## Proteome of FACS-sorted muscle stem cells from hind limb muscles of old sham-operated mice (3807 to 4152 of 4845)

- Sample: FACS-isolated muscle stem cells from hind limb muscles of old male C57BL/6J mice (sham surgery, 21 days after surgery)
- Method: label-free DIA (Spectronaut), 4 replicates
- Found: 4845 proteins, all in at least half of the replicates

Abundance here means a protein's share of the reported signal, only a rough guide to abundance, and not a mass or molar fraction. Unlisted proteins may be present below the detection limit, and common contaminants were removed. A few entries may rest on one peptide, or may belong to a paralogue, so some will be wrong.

- Polr1d – DNA-directed RNA polymerases I and III subunit RPAC2 [P97304] [18 ppm]
- Eml4 – Echinoderm microtubule-associated protein-like 4 [Q3UMY5] [18 ppm]
- Med25 – Mediator of RNA polymerase II transcription subunit 25 [Q8VCB2] [18 ppm]
- Timm29 – Mitochondrial import inner membrane translocase subunit Tim29 [Q8BGX2] [18 ppm]
- Serhl – Serine hydrolase-like protein [Q9EPB5] [18 ppm]
- Utp14a – U3 small nucleolar RNA-associated protein 14 homolog A [Q640M1] [18 ppm]
- Nebl – LIM zinc-binding domain-containing Nebulette [Q9DC07] [18 ppm]
- Qtrt2 – Queuine tRNA-ribosyltransferase accessory subunit 2 [B8ZXI1] [18 ppm]
- Trmt6 – tRNA (adenine(58)-N(1))-methyltransferase non-catalytic subunit TRM6 [Q8CE96] [18 ppm]
- Rpl7l1 – Large ribosomal subunit protein uL30-like 1 [Q9D8M4] [18 ppm]
- Rsl24d1 – Probable ribosome biogenesis protein RLP24 [Q99L28] [18 ppm]
- Cnot11 – CCR4-NOT transcription complex subunit 11 [Q9CWN7] [18 ppm]
- Wdr3 – WD repeat-containing protein 3 [Q8BHB4] [18 ppm]
- Slc20a2 – Sodium-dependent phosphate transporter 2 [Q80UP8] [18 ppm, detected in 3 of 4]
- Neil2 – Endonuclease 8-like 2 [Q6R2P8] [18 ppm]
- Smim1 – Small integral membrane protein 1 [P0C8K7] [18 ppm]
- Acot7 – Cytosolic acyl coenzyme A thioester hydrolase [Q91V12] [18 ppm]
- Plcd3 – 1-phosphatidylinositol 4,5-bisphosphate phosphodiesterase delta-3 [Q8K2J0] [18 ppm]
- Ccdc43 – Coiled-coil domain-containing protein 43 [Q9CR29] [18 ppm]
- LRWD1 – Leucine-rich repeat and WD repeat-containing protein 1 [Q8BUI3] [18 ppm]
- Auh – Methylglutaconyl-CoA hydratase, mitochondrial [Q9JLZ3] [18 ppm]
- Dhrs7b – Dehydrogenase/reductase SDR family member 7B [Q99J47] [18 ppm]
- Micos10 – MICOS complex subunit Mic10 [Q7TNS2] [18 ppm]
- Brd7 – Bromodomain-containing protein 7 [O88665] [18 ppm]
- Letmd1 – LETM1 domain-containing protein 1 [Q924L1] [18 ppm]
- Cwc22 – Pre-mRNA-splicing factor CWC22 homolog [Q8C5N3] [18 ppm]
- Gripap1 – GRIP1-associated protein 1 [Q8VD04] [18 ppm]
- Brix1 – Ribosome biogenesis protein BRX1 homolog [Q9DCA5] [18 ppm]
- Irak3 – Interleukin-1 receptor-associated kinase 3 [Q8K4B2] [18 ppm]
- Sbf1 – Myotubularin-related protein 5 [Q6ZPE2] [18 ppm]
- Irgm1 – Immunity-related GTPase family M protein 1 [Q60766] [18 ppm]
- Tom1 – Target of Myb1 membrane trafficking protein [O88746] [18 ppm]
- Mtmr1 – Phosphatidylinositol-3-phosphate phosphatase MTMR1 [Q9Z2C4] [18 ppm]
- Dnajc7 – DnaJ homolog subfamily C member 7 [Q9QYI3] [18 ppm]
- Arhgap42 – Rho GTPase-activating protein 42 [B2RQE8] [18 ppm]
- Sumf1 – Formylglycine-generating enzyme [Q8R0F3] [18 ppm]
- Stbd1 – Starch-binding domain-containing protein 1 [Q8C7E7] [18 ppm]
- Znf346 – Zinc finger protein 346 [Q9R0B7] [18 ppm]
- Dennd2b – DENN domain-containing protein 2B [Q924W7] [18 ppm]
- Smpdl3b – Acid sphingomyelinase-like phosphodiesterase 3b [P58242] [18 ppm]
- Sowahc – Ankyrin repeat domain-containing protein SOWAHC [Q8C0J6] [18 ppm]
- Clpb – Mitochondrial disaggregase [Q60649] [18 ppm]
- Mrps35 – Small ribosomal subunit protein mS35 [Q8BJZ4] [18 ppm]
- Mrpl46 – Large ribosomal subunit protein mL46 [Q9EQI8] [18 ppm]
- Zc3hc1 – Zinc finger C3HC-type protein 1 [Q80YV2] [18 ppm]
- Mrpl39 – Large ribosomal subunit protein mL39 [Q9JKF7] [18 ppm]
- Ube3c – Ubiquitin-protein ligase E3C [Q80U95] [18 ppm, detected in 3 of 4]
- Gosr2 – Golgi SNAP receptor complex member 2 [O35166] [18 ppm]
- Wdr33 – pre-mRNA 3' end processing protein WDR33 [Q8K4P0] [18 ppm]
- Anapc1 – Anaphase-promoting complex subunit 1 [P53995] [18 ppm]
- Custos – Protein CUSTOS [Q3UY34] [18 ppm]
- Fv1 – Friend virus susceptibility protein 1 [P70213] [18 ppm]
- Inpp5b – Type II inositol 1,4,5-trisphosphate 5-phosphatase [Q8K337] [18 ppm]
- Rasgrp2 – RAS guanyl-releasing protein 2 [Q9QUG9] [18 ppm]
- Septin5 – Septin-5 [Q9Z2Q6] [18 ppm]
- Mrpl37 – Large ribosomal subunit protein mL37 [Q921S7] [18 ppm]
- Tead3 – Transcriptional enhancer factor TEF-5 [P70210] [18 ppm]
- Pik3ca – Phosphatidylinositol 4,5-bisphosphate 3-kinase catalytic subunit alpha isoform [P42337] [18 ppm]
- Ankrd46 – Ankyrin repeat domain-containing protein 46 [Q8BTZ5] [18 ppm]
- Pld1 – Phospholipase D1 [Q9Z280] [18 ppm]
- Ubp1 – Upstream-binding protein 1 [Q811S7] [18 ppm]
- Serpinb1a – Leukocyte elastase inhibitor A [Q9D154] [17 ppm]
- Plekho2 – Pleckstrin homology domain-containing family O member 2 [Q8K124] [17 ppm]
- Cradd – Death domain-containing protein CRADD [O88843] [17 ppm]
- Mrps22 – Small ribosomal subunit protein mS22 [Q9CXW2] [17 ppm]
- Fkbp7 – Peptidyl-prolyl cis-trans isomerase FKBP7 [O54998] [17 ppm]
- Nlrx1 – NLR family member X1 [Q3TL44] [17 ppm]
- Pold2 – DNA polymerase delta subunit 2 [O35654] [17 ppm]
- Arhgap12 – Rho GTPase-activating protein 12 [Q8C0D4] [17 ppm, detected in 3 of 4]
- Acsl5 – Long-chain-fatty-acid--CoA ligase 5 [Q8JZR0] [17 ppm]
- Rasl12 – Ras-like protein family member 12 [Q08AT1] [17 ppm]
- Mrps34 – Small ribosomal subunit protein mS34 [Q9JIK9] [17 ppm]
- Znf280c – Zinc finger protein 280C [Q6P3Y5] [17 ppm]
- Znf740 – Zinc finger protein 740 [Q6NZQ6] [17 ppm]
- Gss – Glutathione synthetase [P51855] [17 ppm]
- Krr1 – KRR1 small subunit processome component homolog [Q8BGA5] [17 ppm]
- Polr1c – DNA-directed RNA polymerases I and III subunit RPAC1 [P52432] [17 ppm]
- Tbc1d17 – TBC1 domain family member 17 [Q8BYH7] [17 ppm]
- Triobp – TRIO and F-actin-binding protein [Q99KW3] [17 ppm]
- Npl – N-acetylneuraminate lyase [Q9DCJ9] [17 ppm, detected in 3 of 4]
- Mdm1 – Nuclear protein MDM1 [Q9D067] [17 ppm]
- Sh3kbp1 – SH3 domain-containing kinase-binding protein 1 [Q8R550] [17 ppm]
- Kcnip1 – A-type potassium channel modulatory protein KCNIP1 [Q9JJ57] [17 ppm, detected in 2 of 4]
- Rbx1 – E3 ubiquitin-protein ligase RBX1 [P62878] [17 ppm]
- Fut11 – GDP-fucose protein O-fucosyltransferase 4 [Q8BHC9] [17 ppm]
- Q3U6N9 – UPF0488 protein C8orf33 homolog [17 ppm]
- Rpap3 – RNA polymerase II-associated protein 3 [Q9D706] [17 ppm]
- Mphosph6 – M-phase phosphoprotein 6 [Q9D1Q1] [17 ppm]
- Alg11 – GDP-Man:Man(3)GlcNAc(2)-PP-Dol alpha-1,2-mannosyltransferase [Q3TZM9] [17 ppm]
- Ston1 – Stonin-1 [Q8CDJ8] [17 ppm]
- Hdac3 – Histone deacetylase 3 [O88895] [17 ppm]
- Wdr37 – WD repeat-containing protein 37 [Q8CBE3] [17 ppm, detected in 3 of 4]
- Crot – Peroxisomal carnitine O-octanoyltransferase [Q9DC50] [17 ppm, detected in 3 of 4]
- Smap1 – Stromal membrane-associated protein 1 [Q91VZ6] [17 ppm]
- Mettl1 – tRNA (guanine-N(7)-)-methyltransferase [Q9Z120] [17 ppm]
- Mrps11 – Small ribosomal subunit protein uS11m [Q9DCA2] [17 ppm]
- Chid1 – Chitinase domain-containing protein 1 [Q922Q9] [17 ppm]
- Cdc26 – Anaphase-promoting complex subunit CDC26 [Q99JP4] [17 ppm]
- Anapc2 – Anaphase-promoting complex subunit 2 [Q8BZQ7] [17 ppm, detected in 3 of 4]
- Ankmy2 – Ankyrin repeat and MYND domain-containing protein 2 [Q3TPE9] [17 ppm]
- Nfya – Nuclear transcription factor Y subunit alpha [P23708] [17 ppm]
- Vma22 – Vacuolar ATPase assembly protein VMA22 [Q8VE99] [17 ppm]
- Thumpd3 – tRNA (guanine(6)-N(2))-methyltransferase THUMP3 [P97770] [17 ppm]
- Llgl1 – Lethal(2) giant larvae protein homolog 1 [Q80Y17] [17 ppm]
- Fbxl20 – F-box/LRR-repeat protein 20 [Q9CZV8] [17 ppm]
- Rsrc2 – Arginine/serine-rich coiled-coil protein 2 [A2RTL5] [17 ppm]
- Yme1l1 – ATP-dependent zinc metalloprotease YME1L1 [O88967] [17 ppm]
- Vps28 – Vacuolar protein sorting-associated protein 28 homolog [Q9D1C8] [17 ppm, detected in 3 of 4]
- Lipa – Lysosomal acid lipase/cholesteryl ester hydrolase [Q9Z0M5] [17 ppm]
- Ddx27 – Probable ATP-dependent RNA helicase DDX27 [Q921N6] [17 ppm]
- Srek1 – Splicing regulatory glutamine/lysine-rich protein 1 [Q8BZX4] [17 ppm]
- Taf8 – Transcription initiation factor TFIID subunit 8 [Q9EQH4] [17 ppm]
- Aldh18a1 – Delta-1-pyrroline-5-carboxylate synthase [Q9Z110] [17 ppm]
- Acaca – Acetyl-CoA carboxylase 1 [Q5SWU9] [17 ppm]
- Smc6 – Structural maintenance of chromosomes protein 6 [Q924W5] [17 ppm]
- Rab3gap1 – Rab3 GTPase-activating protein catalytic subunit [Q80UJ7] [17 ppm]
- Osbpl9 – Oxysterol-binding protein-related protein 9 [A2A8Z1] [17 ppm]
- Acsl4 – Long-chain-fatty-acid--CoA ligase 4 [Q9QUJ7] [17 ppm]
- Rdh13 – Retinol dehydrogenase 13 [Q8CEE7] [17 ppm]
- Brap – BRCA1-associated protein [Q99MP8] [17 ppm]
- Ifit1 – Antiviral innate immune response effector IFIT1 [Q64282] [17 ppm]
- Mcur1 – Mitochondrial calcium uniporter regulator 1 [Q9CXD6] [17 ppm]
- Cisd3 – CDGSH iron-sulfur domain-containing protein 3, mitochondrial [B1AR13] [17 ppm]
- Commd10 – COMM domain-containing protein 10 [Q8JZY2] [17 ppm]
- Atp6v1c1 – V-type proton ATPase subunit C 1 [Q9Z1G3] [16 ppm, detected in 3 of 4]
- Ccs – Copper chaperone for superoxide dismutase [Q9WU84] [16 ppm]
- Cnot10 – CCR4-NOT transcription complex subunit 10 [Q8BH15] [16 ppm]
- Tcf4 – Transcription factor 4 [Q60722] [16 ppm]
- Zhx1 – Zinc fingers and homeoboxes protein 1 [P70121] [16 ppm]
- Zscan26 – Zinc finger and SCAN domain-containing protein 26 [Q5RJ54] [16 ppm, detected in 3 of 4]
- Pde8a – High affinity cAMP-specific and IBMX-insensitive 3',5'-cyclic phosphodiesterase 8A [O88502] [16 ppm]
- Mad2l1 – Mitotic spindle assembly checkpoint protein MAD2A [Q9Z1B5] [16 ppm]
- Uimc1 – BRCA1-A complex subunit RAP80 [Q5U5Q9] [16 ppm]
- Ctu2 – Cytoplasmic tRNA 2-thiolation protein 2 [Q3U308] [16 ppm]
- Anapc7 – Anaphase-promoting complex subunit 7 [Q9WVM3] [16 ppm]
- Pigk – GPI-anchor transamidase [Q9CXY9] [16 ppm]
- Twsg1 – Twisted gastrulation protein homolog 1 [Q9EP52] [16 ppm, detected in 3 of 4]
- Htatip2 – Protein HTATIP2 [Q9Z2G9] [16 ppm]
- Sptlc1 – Serine palmitoyltransferase 1 [O35704] [16 ppm]
- Irgq – Immunity-related GTPase family Q protein [Q8VIM9] [16 ppm]
- Vti1b – Vesicle transport through interaction with t-SNAREs homolog 1B [O88384] [16 ppm]
- Tsen34 – tRNA-splicing endonuclease subunit Sen34 [Q8BMZ5] [16 ppm]
- Kdm2a – Lysine-specific demethylase 2A [P59997] [16 ppm]
- Pgm2l1 – Glucose 1,6-bisphosphate synthase [Q8CAA7] [16 ppm]
- Plxdc1 – Plexin domain-containing protein 1 [Q91ZV7] [16 ppm]
- Ptprt – Receptor-type tyrosine-protein phosphatase T [Q99M80] [16 ppm]
- Top3b – DNA topoisomerase 3-beta-1 [Q9Z321] [16 ppm]
- Paox – Peroxisomal N(1)-acetyl-spermine/spermidine oxidase [Q8C0L6] [16 ppm]
- Znrd2 – Protein ZNRD2 [P56873] [16 ppm, detected in 3 of 4]
- Sh2b1 – SH2B adapter protein 1 [Q91ZM2] [16 ppm, detected in 3 of 4]
- Mrpl47 – Large ribosomal subunit protein uL29m [Q8K2Y7] [16 ppm]
- Virma – Protein virilizer homolog [A2AIV2] [16 ppm]
- Sema4c – Semaphorin-4C [Q64151] [16 ppm]
- Pcm1 – Pericentriolar material 1 protein [Q9R0L6] [16 ppm]
- Flt4 – Vascular endothelial growth factor receptor 3 [P35917] [16 ppm]
- Rcl1 – RNA 3'-terminal phosphate cyclase-like protein [Q9JJT0] [16 ppm]
- Cnnm3 – Metal transporter CNNM3 [Q32NY4] [16 ppm]
- Sh3pxd2b – SH3 and PX domain-containing protein 2B [A2AAY5] [16 ppm]
- Commd6 – COMM domain-containing protein 6 [Q3V4B5] [16 ppm, detected in 3 of 4]
- Klf13 – Krueppel-like factor 13 [Q9JJZ6] [16 ppm]
- Ifit3 – Interferon-induced protein with tetratricopeptide repeats 3 [Q64345] [16 ppm]
- Ubr1 – E3 ubiquitin-protein ligase UBR1 [O70481] [16 ppm]
- Ing4 – Inhibitor of growth protein 4 [Q8C0D7] [16 ppm, detected in 3 of 4]
- Dlgap4 – Disks large-associated protein 4 [B1AZP2] [16 ppm]
- Dmac2l – ATP synthase subunit s, mitochondrial [Q9CRA7] [16 ppm]
- Actr5 – Actin-related protein 5 [Q80US4] [16 ppm]
- Kdm1b – Lysine-specific histone demethylase 1B [Q8CIG3] [16 ppm]
- Smarcc1 – SWI/SNF complex subunit SMARCC1 [P97496] [16 ppm]
- Rbm34 – RNA-binding protein 34 [Q8C5L7] [16 ppm, detected in 3 of 4]
- Nefm – Neurofilament medium polypeptide [P08553] [16 ppm]
- Phf6 – PHD finger protein 6 [Q9D4J7] [16 ppm]
- Slc25a35 – Solute carrier family 25 member 35 [Q5SWT3] [16 ppm]
- Atp11c – Phospholipid-transporting ATPase 11C [Q9QZW0] [16 ppm]
- Dapk2 – Death-associated protein kinase 2 [Q8VDF3] [16 ppm]
- Manbal – Protein MANBAL [Q9D8X0] [16 ppm]
- Commd1 – COMM domain-containing protein 1 [Q8K4M5] [16 ppm, detected in 3 of 4]
- Cdc27 – Cell division cycle protein 27 homolog [A2A6Q5] [16 ppm]
- Cfap418 – Cilia- and flagella-associated protein 418 [Q3UJP5] [16 ppm]
- Dcn – Decorin [P28654] [16 ppm]
- Hspa12b – Heat shock 70 kDa protein 12B [Q9CZJ2] [16 ppm]
- Eif2ak2 – Interferon-induced, double-stranded RNA-activated protein kinase [Q03963] [16 ppm]
- Myh14 – Myosin-14 [Q6URW6] [16 ppm]
- Gcsh – Glycine cleavage system H protein, mitochondrial [Q91WK5] [16 ppm, detected in 3 of 4]
- Ubqln4 – Ubiquilin-4 [Q99NB8] [16 ppm]
- Ikbkg – NF-kappa-B essential modulator [O88522] [16 ppm]
- Capn5 – Calpain-5 [O08688] [16 ppm]
- Fbxo28 – F-box only protein 28 [Q8BIG4] [16 ppm]
- Mrps17 – Small ribosomal subunit protein uS17m [Q9CQE3] [16 ppm]
- Exoc4 – Exocyst complex component 4 [O35382] [16 ppm]
- Akap8l – A-kinase anchor protein 8-like [Q9R0L7] [16 ppm]
- Sdad1 – Protein SDA1 homolog [Q80UZ2] [16 ppm]
- Gtf2h2 – General transcription factor IIH subunit 2 [Q9JIB4] [16 ppm]
- Aspscr1 – Tether containing UBX domain for GLUT4 [Q8VBT9] [16 ppm]
- Map4k5 – Mitogen-activated protein kinase kinase kinase kinase 5 [Q8BPM2] [16 ppm]
- Ciao2b – Cytosolic iron-sulfur assembly component 2B [Q9D187] [16 ppm]
- Vkorc1 – Vitamin K epoxide reductase complex subunit 1 [Q9CRC0] [16 ppm]
- Hmcn2 – Hemicentin-2 [A2AJ76] [15 ppm]
- Efl1 – Elongation factor-like GTPase 1 [Q8C0D5] [15 ppm]
- Pik3r4 – Phosphoinositide 3-kinase regulatory subunit 4 [Q8VD65] [15 ppm]
- Abhd6 – Monoacylglycerol lipase ABHD6 [Q8R2Y0] [15 ppm]
- Bcs1l – Mitochondrial chaperone BCS1 [Q9CZP5] [15 ppm]
- Scyl1 – N-terminal kinase-like protein [Q9EQC5] [15 ppm]
- Ube2h – Ubiquitin-conjugating enzyme E2 H [P62257] [15 ppm]
- Ep400 – E1A-binding protein p400 [Q8CHI8] [15 ppm]
- RO60 – RNA-binding protein Ro60 [O08848] [15 ppm]
- Runx1 – Runt-related transcription factor 1 [Q03347] [15 ppm, detected in 3 of 4]
- Cdkn2aipnl – CDKN2AIP N-terminal-like protein [Q9D211] [15 ppm, detected in 2 of 4]
- Exoc5 – Exocyst complex component 5 [Q3TPX4] [15 ppm]
- Hbs1l – HBS1-like protein [Q69ZS7] [15 ppm]
- Them6 – Protein THEM6 [Q80ZW2] [15 ppm]
- Gtf2e1 – General transcription factor IIE subunit 1 [Q9D0D5] [15 ppm]
- Mtnd4 – NADH-ubiquinone oxidoreductase chain 4 [P03911] [15 ppm]
- Vcpip1 – Deubiquitinating protein VCPIP1 [Q8CDG3] [15 ppm]
- Lrch3 – DISP complex protein LRCH3 [Q8BVU0] [15 ppm]
- Gpx3 – Glutathione peroxidase 3 [P46412] [15 ppm]
- Nmral1 – NmrA-like family domain-containing protein 1 [Q8K2T1] [15 ppm]
- Psmg1 – Proteasome assembly chaperone 1 [Q9JK23] [15 ppm]
- Cc2d1b – Coiled-coil and C2 domain-containing protein 1B [Q8BRN9] [15 ppm]
- Ppp6r1 – Serine/threonine-protein phosphatase 6 regulatory subunit 1 [Q7TSI3] [15 ppm]
- Ptprg – Receptor-type tyrosine-protein phosphatase gamma [Q05909] [15 ppm]
- Phrf1 – PHD and RING finger domain-containing protein 1 [A6H619] [15 ppm]
- Mrps27 – Small ribosomal subunit protein mS27 [Q8BK72] [15 ppm]
- Med14 – Mediator of RNA polymerase II transcription subunit 14 [A2ABV5] [15 ppm]
- Rcor1 – REST corepressor 1 [Q8CFE3] [15 ppm]
- Naa25 – N-alpha-acetyltransferase 25, NatB auxiliary subunit [Q8BWZ3] [15 ppm]
- P3h3 – Prolyl 3-hydroxylase 3 [Q8CG70] [15 ppm]
- Grwd1 – Glutamate-rich WD repeat-containing protein 1 [Q810D6] [15 ppm]
- Mrrf – Ribosome-recycling factor, mitochondrial [Q9D6S7] [15 ppm, detected in 3 of 4]
- Osbpl8 – Oxysterol-binding protein-related protein 8 [B9EJ86] [15 ppm]
- Rtf2 – Replication termination factor 2 [Q99K95] [15 ppm]
- Arhgef1 – Rho guanine nucleotide exchange factor 1 [Q61210] [15 ppm]
- Pelo – Protein pelota homolog [Q80X73] [15 ppm]
- Agap3 – Arf-GAP with GTPase, ANK repeat and PH domain-containing protein 3 [Q8VHH5] [15 ppm]
- Ap1s1 – AP-1 complex subunit sigma-1A [P61967] [15 ppm]
- Ap3b2 – AP-3 complex subunit beta-2 [Q9JME5] [15 ppm]
- Reep6 – Receptor expression-enhancing protein 6 [Q9JM62] [15 ppm]
- Plcg1 – 1-phosphatidylinositol 4,5-bisphosphate phosphodiesterase gamma-1 [Q62077] [15 ppm]
- Ipo9 – Importin-9 [Q91YE6] [15 ppm]
- Slc16a3 – Monocarboxylate transporter 4 [P57787] [15 ppm]
- Gnpnat1 – Glucosamine 6-phosphate N-acetyltransferase [Q9JK38] [15 ppm]
- Rab3gap2 – Rab3 GTPase-activating protein non-catalytic subunit [Q8BMG7] [15 ppm]
- Polr1f – DNA-directed RNA polymerase I subunit RPA43 [Q78WZ7] [15 ppm]
- Acad10 – Acyl-CoA dehydrogenase family member 10 [Q8K370] [15 ppm]
- Elmo1 – Engulfment and cell motility protein 1 [Q8BPU7] [15 ppm, detected in 3 of 4]
- Jun – Transcription factor Jun [P05627] [15 ppm]
- Il1rap – Interleukin-1 receptor accessory protein [Q61730] [15 ppm]
- Chd8 – Chromodomain-helicase-DNA-binding protein 8 [Q09XV5] [15 ppm]
- Ranbp9 – Ran-binding protein 9 [P69566] [15 ppm]
- Mettl16 – RNA N(6)-adenosine-methyltransferase METTL16 [Q9CQG2] [15 ppm]
- Sds – L-serine dehydratase/L-threonine deaminase [Q8VBT2] [15 ppm]
- Mettl9 – Protein-L-histidine N-pros-methyltransferase [Q9EPL4] [15 ppm, detected in 3 of 4]
- Ercc3 – General transcription and DNA repair factor IIH helicase/translocase subunit XPB [P49135] [15 ppm]
- Ngdn – Neuroguidin [Q9DB96] [15 ppm]
- Pdk4 – [Pyruvate dehydrogenase (acetyl-transferring)] kinase isozyme 4, mitochondrial [O70571] [15 ppm]
- Mrps26 – Small ribosomal subunit protein mS26 [Q80ZS3] [15 ppm]
- Morc2a/Morc2b – ATPase MORC2A [Q69ZX6] [15 ppm]
- Vrk2 – Serine/threonine-protein kinase VRK2 [Q8BN21] [15 ppm]
- Ankrd17 – Ankyrin repeat domain-containing protein 17 [Q99NH0] [15 ppm]
- Usp47 – Ubiquitin carboxyl-terminal hydrolase 47 [Q8BY87] [15 ppm]
- Nop14 – Nucleolar protein 14 [Q8R3N1] [15 ppm]
- Nup50 – Nuclear pore complex protein Nup50 [Q9JIH2] [15 ppm]
- Ube2o – (E3-independent) E2 ubiquitin-conjugating enzyme UBE2O [Q6ZPJ3] [15 ppm]
- Fsaf1 – 40S small subunit processome assembly factor 1 [Q8CIL4] [15 ppm]
- Shoc2 – Leucine-rich repeat protein SHOC-2 [O88520] [15 ppm]
- Znf771 – Zinc finger protein 771 [Q8BJ90] [15 ppm]
- Gtf2a1 – Transcription initiation factor IIA subunit 1 [Q99PM3] [15 ppm]
- S100a1 – Protein S100-A1 [P56565] [15 ppm]
- Rasa4 – Ras GTPase-activating protein 4 [Q6PFQ7] [15 ppm]
- Pold1 – DNA polymerase delta catalytic subunit [P52431] [15 ppm]
- Birc6 – Dual E2 ubiquitin-conjugating enzyme/E3 ubiquitin-protein ligase BIRC6 [O88738] [15 ppm]
- Pou2f1 – POU domain, class 2, transcription factor 1 [P25425] [15 ppm]
- Grk6/Grk5 – G protein-coupled receptor kinase 6 [O70293] [14 ppm, detected in 3 of 4]
- Slc4a1 – Band 3 anion transport protein [P04919] [14 ppm]
- Meox2 – Homeobox protein MOX-2 [P32443] [14 ppm, detected in 2 of 4]
- Il6st – Interleukin-6 receptor subunit beta [Q00560] [14 ppm]
- Stx6 – Syntaxin-6 [Q9JKK1] [14 ppm]
- Far1 – Fatty acyl-CoA reductase 1 [Q922J9] [14 ppm]
- Eif2b5 – Translation initiation factor eIF2B subunit epsilon [Q8CHW4] [14 ppm]
- Csrp3 – Cysteine and glycine-rich protein 3 [P50462] [14 ppm]
- Nostrin – Nostrin [Q6WKZ7] [14 ppm]
- Tbcc – Tubulin-specific chaperone C [Q8VCN9] [14 ppm]
- Ralbp1 – RalA-binding protein 1 [Q62172] [14 ppm]
- Zcchc10 – Zinc finger CCHC domain-containing protein 10 [Q9CX48] [14 ppm, detected in 3 of 4]
- Hspa13 – Heat shock 70 kDa protein 13 [Q8BM72] [14 ppm]
- Abca9 – ATP-binding cassette sub-family A member 9 [Q8K449] [14 ppm]
- Dapk3 – Death-associated protein kinase 3 [O54784] [14 ppm]
- Cep170 – Centrosomal protein of 170 kDa [Q6A065] [14 ppm]
- Trmt1l – tRNA (guanine(27)-N(2))-dimethyltransferase [A2RSY6] [14 ppm]
- Osbpl11/Osbpl10 – Oxysterol-binding protein-related protein 11 [Q8CI95] [14 ppm]
- Ppp2r1b – Serine/threonine-protein phosphatase 2A 65 kDa regulatory subunit A beta isoform [Q7TNP2] [14 ppm]
- Man2a2 – Alpha-mannosidase 2x [Q8BRK9] [14 ppm]
- Mtmr2 – Phosphatidylinositol-3,5-bisphosphate 3-phosphatase MTMR2 [Q9Z2D1] [14 ppm]
- Gba1 – Lysosomal acid glucosylceramidase [P17439] [14 ppm]
- Tnpo2 – Transportin-2 [Q99LG2] [14 ppm]
- Aspa – Aspartoacylase [Q8R3P0] [14 ppm]
- Brd9 – Bromodomain-containing protein 9 [Q3UQU0] [14 ppm]
- Rybp – RING1 and YY1-binding protein [Q8CCI5] [14 ppm, detected in 3 of 4]
- Serpina3k – Serine protease inhibitor A3K [P07759] [14 ppm]
- Abcd3 – ATP-binding cassette sub-family D member 3 [P55096] [14 ppm]
- Chi3l1 – Chitinase-3-like protein 1 [Q61362] [14 ppm, detected in 3 of 4]
- Ggct – Gamma-glutamylcyclotransferase [Q9D7X8] [14 ppm]
- Wdr44 – WD repeat-containing protein 44 [Q6NVE8] [14 ppm]
- Foxo1 – Forkhead box protein O1 [Q9R1E0] [14 ppm]
- Numbl – Numb-like protein [O08919] [14 ppm]
- Fbxo3 – F-box only protein 3 [Q9DC63] [14 ppm]
- Mcm7 – DNA replication licensing factor MCM7 [Q61881] [14 ppm]
- Acox1 – Peroxisomal acyl-coenzyme A oxidase 1 [Q9R0H0] [14 ppm]
- Hspb7 – Heat shock protein beta-7 [P35385] [14 ppm, detected in 3 of 4]
- Gpatch8 – G patch domain-containing protein 8 [A2A6A1] [14 ppm]
- Snap29 – Synaptosomal-associated protein 29 [Q9ERB0] [14 ppm]
- Tenm4 – Teneurin-4 [Q3UHK6] [14 ppm]
- Pkp1 – Plakophilin-1 [P97350] [14 ppm]
- Ddx3y – ATP-dependent RNA helicase DDX3Y [Q62095] [14 ppm]
- Dnaaf10 – Dynein axonemal assembly factor 10 [Q8BGF3] [14 ppm, detected in 3 of 4]
- Slc25a40 – Mitochondrial glutathione transporter SLC25A40 [Q8BGP6] [14 ppm]
- Dynlt1 – Dynein light chain Tctex-type 1 [P51807] [14 ppm]
- Rbm19 – Probable RNA-binding protein 19 [Q8R3C6] [14 ppm]
- Agfg2 – Arf-GAP domain and FG repeat-containing protein 2 [Q80WC7] [14 ppm]
- Atxn2 – Ataxin-2 [O70305] [14 ppm]
- Rrad – GTP-binding protein RAD [O88667] [14 ppm]
- Lgalsl – Galectin-related protein [Q8VED9] [14 ppm]
- Fstl1 – Follistatin-related protein 1 [Q62356] [14 ppm]
- Znf787 – Zinc finger protein 787 [Q8BIF9] [14 ppm]
- Nub1 – NEDD8 ultimate buster 1 [P54729] [14 ppm]
- Nrbp1 – Nuclear receptor-binding protein [Q99J45] [14 ppm]
- Bzw2 – eIF5-mimic protein 1 [Q91VK1] [14 ppm]
- Stn1 – CST complex subunit STN1 [Q8K2X3] [14 ppm]
- Larp6 – La-related protein 6 [Q8BN59] [14 ppm, detected in 3 of 4]
- S100a14 – Protein S100-A14 [Q9D2Q8] [14 ppm]
- Gpalpp1 – GPALPP motifs-containing protein 1 [Q69ZC8] [14 ppm]
- Fgfr1 – Fibroblast growth factor receptor 1 [P16092] [14 ppm]
- Cluh – Clustered mitochondria protein homolog [Q5SW19] [14 ppm]
- Emc10 – ER membrane protein complex subunit 10 [Q3TAS6] [14 ppm, detected in 3 of 4]
- Alg13 – UDP-N-acetylglucosamine transferase subunit ALG13 [Q9D8C3] [14 ppm]
- Wdr55 – WD repeat-containing protein 55 [Q9CX97] [14 ppm, detected in 3 of 4]
- Psme3ip1 – PSME3-interacting protein [Q91WE2] [14 ppm]
- Usp3 – Ubiquitin carboxyl-terminal hydrolase 3 [Q91W36] [14 ppm, detected in 2 of 4]
- Pkn1 – Serine/threonine-protein kinase N1 [P70268] [14 ppm]
- Dctn6 – Dynactin subunit 6 [Q9WUB4] [14 ppm]
- Eva1b – Protein eva-1 homolog B [Q8K2Y3] [14 ppm]
- Uqcc1 – Ubiquinol-cytochrome c reductase complex assembly factor 1 [Q9CWU6] [14 ppm, detected in 3 of 4]
- Dtx4 – E3 ubiquitin-protein ligase DTX4 [Q6PDK8] [14 ppm]
- Gpr107 – Protein GPR107 [Q8BUV8] [14 ppm]
- Aptx – Aprataxin [Q7TQC5] [14 ppm]
- Fnbp4 – Formin-binding protein 4 [Q6ZQ03] [14 ppm]
- Sidt2 – SID1 transmembrane family member 2 [Q8CIF6] [14 ppm]